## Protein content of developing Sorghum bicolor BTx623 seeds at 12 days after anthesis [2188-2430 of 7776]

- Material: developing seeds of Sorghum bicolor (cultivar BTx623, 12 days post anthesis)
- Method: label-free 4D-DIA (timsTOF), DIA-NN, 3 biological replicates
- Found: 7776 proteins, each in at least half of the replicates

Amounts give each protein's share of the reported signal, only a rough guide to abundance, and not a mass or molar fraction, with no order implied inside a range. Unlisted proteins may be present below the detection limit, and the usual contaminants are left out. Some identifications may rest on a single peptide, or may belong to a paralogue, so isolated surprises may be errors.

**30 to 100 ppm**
Inosine triphosphate pyrophosphatase (Sb01g020160); Glycosyltransferase (SORBI_3001G012400); ER membrane protein complex subunit 2 (SORBI_3001G014800); GDSL esterase/lipase (SORBI_3001G015700); Prohibitin (SORBI_3001G018200); ACB domain-containing protein (SORBI_3001G023100); Electron transfer flavoprotein subunit alpha (SORBI_3001G023200); Galactokinase (SORBI_3001G026000); Peptidyl-prolyl cis-trans isomerase (SORBI_3001G041200); Cytochrome b-c1 complex subunit 7 (SORBI_3001G047800); AAA+ ATPase domain-containing protein (SORBI_3001G051600); Longin domain-containing protein (SORBI_3001G061200); Nuclear pore complex protein NUP1 (SORBI_3001G063700); Cullin-4 (SORBI_3001G065100); Glycolipid transfer protein domain-containing protein (SORBI_3001G066700); 5'-nucleotidase (SORBI_3001G073500).
Single-stranded DNA binding protein Ssb-like OB fold domain-containing protein (SORBI_3001G096100); Endoglucanase (SORBI_3001G099100); Glycine-rich protein (SORBI_3001G132900); CHCH domain-containing protein (SORBI_3001G134400); Uncharacterized protein (SORBI_3001G162800); Translation initiation factor eIF2B subunit gamma (SORBI_3001G168900); RRM domain-containing protein (SORBI_3001G172800); Importin N-terminal domain-containing protein (SORBI_3001G219600); Serine/threonine-protein phosphatase (SORBI_3001G251700); Translation initiation factor eIF2B subunit beta (SORBI_3001G259000); Transcription factor (SORBI_3001G287600); 60S ribosomal export protein NMD3 (SORBI_3001G288800); Glutathione S-transferase (SORBI_3001G317000); pyruvate, phosphate dikinase (SORBI_3001G326900); Ubiquinone biosynthesis protein (SORBI_3001G342900); Calcineurin-like phosphoesterase domain-containing protein (SORBI_3001G346700).
DUF679 domain membrane protein 2 (SORBI_3001G359700); peptidylprolyl isomerase (SORBI_3001G360900); Nucleolar protein 58 (SORBI_3001G372800); Ycf54-like protein (SORBI_3001G383900); RNA helicase (SORBI_3001G392300); CBM20 domain-containing protein (SORBI_3001G405300); phosphoenolpyruvate carboxykinase (ATP) (SORBI_3001G432800); SEC7 domain-containing protein (SORBI_3001G437400); Filament-like plant protein 4 (SORBI_3001G437500); ACB domain-containing protein (SORBI_3001G439500); Purple acid phosphatase (SORBI_3001G456800); WPP domain-containing protein (SORBI_3001G462100); AB hydrolase-1 domain-containing protein (SORBI_3001G465100); Uncharacterized protein (SORBI_3001G474200); Conserved oligomeric Golgi complex subunit 8 (SORBI_3001G474400); 3-ketoacyl-CoA synthase (SORBI_3001G482300).
SMP domain-containing protein (SORBI_3001G497700); Cyclin-dependent kinases regulatory subunit (SORBI_3001G505000); Cytochrome b561 domain-containing protein (SORBI_3001G512200); anthranilate phosphoribosyltransferase (SORBI_3001G523800); OBG-type G domain-containing protein (SORBI_3001G537500); Bifunctional inhibitor/plant lipid transfer protein/seed storage helical domain-containing protein (SORBI_3001G541300); Transcription regulator (SORBI_3001G542400); Purple acid phosphatase (SORBI_3002G008500); Phosphatidylinositol-3,4,5-trisphosphate 3-phosphatase (SORBI_3002G008800); Casein kinase II subunit alpha (SORBI_3002G010300); Tetratricopeptide SHNi-TPR domain-containing protein (SORBI_3002G017900); Uncharacterized protein (SORBI_3002G033700); t-SNARE coiled-coil homology domain-containing protein (SORBI_3002G043300); Glycine-rich RNA-binding protein (SORBI_3002G058700); Uncharacterized protein (SORBI_3002G061800); S5 DRBM domain-containing protein (SORBI_3002G074200).
DNA-directed RNA polymerase RpoA/D/Rpb3-type domain-containing protein (SORBI_3002G145000); Flowering time control protein FCA (SORBI_3002G145800); UBC core domain-containing protein (SORBI_3002G166900); Photosystem I reaction center subunit V, chloroplastic (SORBI_3002G242000); non-specific protein-tyrosine kinase (SORBI_3002G262600); Protein farnesyltransferase/geranylgeranyltransferase type-1 subunit alpha (SORBI_3002G262900); Protein SCAI (SORBI_3002G283600); Transmembrane 9 superfamily member (SORBI_3002G294200); Cyanobacterial aminoacyl-tRNA synthetase CAAD domain-containing protein (SORBI_3002G297300); Peptidase C1A papain C-terminal domain-containing protein (SORBI_3002G315800); Uncharacterized protein (SORBI_3002G330600); RING-type domain-containing protein (SORBI_3002G337300); MO25-like protein (SORBI_3002G355800); Uncharacterized protein (SORBI_3002G356800); Pectinesterase (SORBI_3002G370300); J domain-containing protein (SORBI_3002G386600).
Pectin acetylesterase (SORBI_3002G388600); Choline transporter-like protein (SORBI_3002G400400); glutamate synthase (ferredoxin) (SORBI_3002G402700); Uncharacterized protein (SORBI_3002G418300); Lon protease homolog, mitochondrial (SORBI_3002G426400); AMP deaminase (SORBI_3002G429700); AAA+ ATPase domain-containing protein (SORBI_3003G011000); RNA helicase (SORBI_3003G030500); FACT complex subunit SSRP1 (SORBI_3003G038500); Uncharacterized protein (SORBI_3003G043300); DUF1421 domain-containing protein (SORBI_3003G052400); Golgi to ER traffic protein 4 homolog (SORBI_3003G058500); Factor of DNA methylation 1-5/IDN2 domain-containing protein (SORBI_3003G072500); Protein kinase domain-containing protein (SORBI_3003G083500); Metallo-beta-lactamase domain-containing protein (SORBI_3003G083900); E2 ubiquitin-conjugating enzyme (SORBI_3003G089000).
Uncharacterized protein (SORBI_3003G107300); histidinol-phosphatase (SORBI_3003G119900); HTH La-type RNA-binding domain-containing protein (SORBI_3003G123200); Uncharacterized protein (SORBI_3003G130400); UDP-glucuronate decarboxylase (SORBI_3003G149500); Glycerophosphocholine acyltransferase 1 (SORBI_3003G199500); Hyaluronan/mRNA-binding protein domain-containing protein (SORBI_3003G211100); C3HC-type domain-containing protein (SORBI_3003G212900); NECAP PHear domain-containing protein (SORBI_3003G219500); PsbP C-terminal domain-containing protein (SORBI_3003G221700); malate dehydrogenase (SORBI_3003G238500); Long-chain-fatty-acid--CoA ligase (SORBI_3003G242000); J domain-containing protein (SORBI_3003G270100); 1,3-beta-glucan synthase (SORBI_3003G298900); Formamidase (SORBI_3003G306600); Vacuolar protein sorting-associated protein 28 homolog (SORBI_3003G317200).
protein-disulfide reductase (SORBI_3003G323500); Peptidase C14 caspase domain-containing protein (SORBI_3003G325500); RNA polymerase subunit H/Rpb5 C-terminal domain-containing protein (SORBI_3003G328700); NADP-dependent oxidoreductase domain-containing protein (SORBI_3003G355500); Uncharacterized protein (SORBI_3003G378700); Omega-hydroxypalmitate O-feruloyl transferase (SORBI_3003G411100); Protein transport protein sec16 (SORBI_3004G004300); AMP-activated protein kinase glycogen-binding domain-containing protein (SORBI_3004G034000); Sucrose-phosphate synthase (SORBI_3004G068400); Outer envelope protein 80, chloroplastic (SORBI_3004G079800); hydroperoxide dehydratase (SORBI_3004G093200); Xaa-Pro dipeptidase (SORBI_3004G096700); Protein phosphatase 1 regulatory subunit 7 (SORBI_3004G100200); Peroxin-7 (SORBI_3004G106700); DUF7906 domain-containing protein (SORBI_3004G141800); FAD-binding FR-type domain-containing protein (SORBI_3004G151600).
DUF7903 domain-containing protein (SORBI_3004G153000); Pectinesterase inhibitor domain-containing protein (SORBI_3004G167700); Peptidase C14 caspase domain-containing protein (SORBI_3004G187200); Small nuclear ribonucleoprotein Sm D1 (SORBI_3004G196400); Cytochrome P450 (SORBI_3004G203000); Mitochondrial proton/calcium exchanger protein (SORBI_3004G209800); SHSP domain-containing protein (SORBI_3004G228900); non-specific serine/threonine protein kinase (SORBI_3004G240800); Nucleobase-ascorbate transporter 6 (SORBI_3004G242200); dynamin GTPase (SORBI_3004G244500); BSD domain-containing protein (SORBI_3004G253900); Glycosyltransferase 7 (SORBI_3004G256400); Transmembrane 9 superfamily member (SORBI_3004G257100); GPI-anchored protein LLG1-like domain-containing protein (SORBI_3004G257300); peptidylprolyl isomerase (SORBI_3004G306200); Uncharacterized protein (SORBI_3004G317300).
Uncharacterized protein (SORBI_3004G325900); UDP-glucose:glycoprotein glucosyltransferase (SORBI_3004G337800); ATG8-interacting protein 1 (SORBI_3004G349800); Homoserine kinase (SORBI_3004G357900); EF-hand domain-containing protein (SORBI_3005G028700); apyrase (SORBI_3005G086000); phosphoribosylamine--glycine ligase (SORBI_3005G090900); SKP1-like protein (SORBI_3005G111100); BHLH domain-containing protein (SORBI_3005G131900); nicotianamine aminotransferase (SORBI_3005G152000); NAD-dependent epimerase/dehydratase domain-containing protein (SORBI_3005G168600); Peptidyl-prolyl cis-trans isomerase (SORBI_3005G178300); Xylanase inhibitor C-terminal domain-containing protein (SORBI_3006G006000); SAM domain-containing protein (SORBI_3006G049700); Amidohydrolase-related domain-containing protein (SORBI_3006G054300); Uncharacterized protein (SORBI_3006G064600).
PLAT domain-containing protein (SORBI_3006G103900); Peroxidase (SORBI_3006G110700); Agmatine deiminase (SORBI_3006G111700); glycerophosphodiester phosphodiesterase (SORBI_3006G116000); 2-oxoglutarate-dependent dioxygenase DAO (SORBI_3006G118400); SSD domain-containing protein (SORBI_3006G179400); AAA+ ATPase domain-containing protein (SORBI_3006G183100); Methyltransferase (SORBI_3006G184100); Uncharacterized protein (SORBI_3006G200500); NAD-dependent epimerase/dehydratase domain-containing protein (SORBI_3006G217300); MICOS complex subunit MIC60 (SORBI_3006G232800); Lipoxygenase (SORBI_3006G248300); Reticulon-like protein (SORBI_3006G259900); UBX domain-containing protein (SORBI_3006G261100); Peptidase S1 domain-containing protein (SORBI_3006G261400); RCK N-terminal domain-containing protein (SORBI_3006G271800).
Nicalin (SORBI_3007G001500); RRM domain-containing protein (SORBI_3007G014800); Pectinesterase inhibitor domain-containing protein (SORBI_3007G036600); Gfo/Idh/MocA-like oxidoreductase N-terminal domain-containing protein (SORBI_3007G037900); Cytochrome P450 (SORBI_3007G041200); DNA topoisomerase I (SORBI_3007G043500); MOB kinase activator-like 1A (SORBI_3007G053500); Cullin family profile domain-containing protein (SORBI_3007G056500); RRM domain-containing protein (SORBI_3007G067700); MGS-like domain-containing protein (SORBI_3007G075200); 4-coumarate--CoA ligase (SORBI_3007G089900); RRM domain-containing protein (SORBI_3007G091600); Auxin transport protein BIG (SORBI_3007G098500); RRM domain-containing protein (SORBI_3007G132400); Activator of Hsp90 ATPase AHSA1-like N-terminal domain-containing protein (SORBI_3007G152000); rhamnogalacturonan endolyase (SORBI_3007G173300).
Uncharacterized protein (SORBI_3007G191700); Uncharacterized protein (SORBI_3007G213400); UMP-CMP kinase (SORBI_3007G223100); Histone-binding protein RBBP4-like N-terminal domain-containing protein (SORBI_3008G016100); non-reducing end alpha-L-arabinofuranosidase (SORBI_3008G017800); Pyruvate kinase (SORBI_3008G033600); WH1 domain-containing protein (SORBI_3008G040700); Mg-protoporphyrin IX chelatase (SORBI_3008G051000); Outer envelope pore protein 37, chloroplastic (SORBI_3008G078400); Cell division cycle 5-like protein (SORBI_3008G100100); Uncharacterized protein (SORBI_3008G118800); CTP synthase (SORBI_3008G127100); DML1/Misato tubulin domain-containing protein (SORBI_3008G147200); Phospholipase D (SORBI_3008G183400); Uncharacterized protein (SORBI_3008G185400); DnaJ protein ERDJ3B (SORBI_3009G051700).
Uncharacterized protein (SORBI_3009G057200); Complex 1 LYR protein domain-containing protein (SORBI_3009G112900); Endonuclease/exonuclease/phosphatase domain-containing protein (SORBI_3009G124700); CNNM transmembrane domain-containing protein (SORBI_3009G128500); Dienelactone hydrolase domain-containing protein (SORBI_3009G129900); glutathione transferase (SORBI_3009G137500); RRM domain-containing protein (SORBI_3009G151800); NADP-dependent oxidoreductase domain-containing protein (SORBI_3009G161100); phosphatidate phosphatase (SORBI_3009G165400); Casein kinase substrate phosphoprotein PP28 domain-containing protein (SORBI_3009G198200); alpha,alpha-trehalose-phosphate synthase (UDP-forming) (SORBI_3009G200200); GB1/RHD3-type G domain-containing protein (SORBI_3009G231700); FAS1 domain-containing protein (SORBI_3009G232100); non-specific serine/threonine protein kinase (SORBI_3009G242800); Water stress and hypersensitive response domain-containing protein (SORBI_3009G247900); non-specific serine/threonine protein kinase (SORBI_3009G257200).
Argonaute 4 (SORBI_3009G259900); Ferredoxin--NADP reductase, chloroplastic (SORBI_3010G005500); Ribonucleoside-diphosphate reductase (SORBI_3010G054600); Kinesin motor domain-containing protein (SORBI_3010G085100); DCD domain-containing protein (SORBI_3010G092300); CS domain-containing protein (SORBI_3010G094500); Importin N-terminal domain-containing protein (SORBI_3010G114900); Serine/threonine-protein phosphatase 2A 55 kDa regulatory subunit B (SORBI_3010G169900); Transmembrane 9 superfamily member (SORBI_3010G172400); C2 domain-containing protein (SORBI_3010G192500); protein-serine/threonine phosphatase (SORBI_3010G211300); 4-hydroxy-tetrahydrodipicolinate synthase (SORBI_3010G216300); allantoate deiminase (SORBI_3010G220500); P-type ATPase A domain-containing protein (SORBI_3010G240500); Putative gamma-glutamylcyclotransferase (SORBI_3010G253400); Translocon-associated protein subunit alpha (SORBI_3010G266300).
AAA+ ATPase domain-containing protein (SORBI_3010G272800); HMG box domain-containing protein (SORBI_3010G275200); PSP proline-rich domain-containing protein (SORBI_3010G278800).